Fam49b Fam49b protein in Rattus norvegicus

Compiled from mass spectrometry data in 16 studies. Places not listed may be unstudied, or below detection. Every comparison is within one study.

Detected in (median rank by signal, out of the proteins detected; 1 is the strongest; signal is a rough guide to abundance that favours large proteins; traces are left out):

• oligodendrocyte precursor cells — #550 of 3400 (1 study)
• thymus — #610 of 3800 (1 study)
• spermatids — #750 of 4200 (1 study)
• spermatocytes — #780 of 4300 (1 study)
• Sertoli cells — #980 of 4400 (1 study)
• left atrium — #1400 of 5600 (1 study)
• primitive heart tube — #1600 of 7100 (1 study)
• neurointermediate lobe of pituitary — #1700 of 7400 (2 studies, 1300 to 2100)
• right ventricle — #1500 of 5300 (1 study)
• right atrium — #1600 of 5700 (1 study)
• heart left ventricle — #1200 of 3300 (2 studies, 1000 to 1500)
• left ventricle — #1600 of 5400 (1 study)
• PC12 cells — #1300 of 3600 (1 study)
• cardiomyocytes — #1700 of 5500 (1 study)
• heart — #1600 of 4400 (2 studies, 1200 to 2100)
• heart primordium — #2500 of 7200 (1 study)
• R28 cells — #2900 of 4200 (1 study)

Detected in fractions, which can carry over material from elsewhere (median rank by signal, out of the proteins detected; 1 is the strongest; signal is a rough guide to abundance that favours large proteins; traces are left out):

• L6 myoblasts, membranes — #1100 of 6200 (1 study)

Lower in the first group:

• 7-day myotubes vs undifferentiated myoblasts, in membrane-enriched fraction of rat L6 myoblast cell line differentiated into myotubes: 1.3-fold (n=3)
• Tbx18 transduction vs GFP transduction, in neonatal rat ventricular myocytes in culture: 1.4-fold (n=5)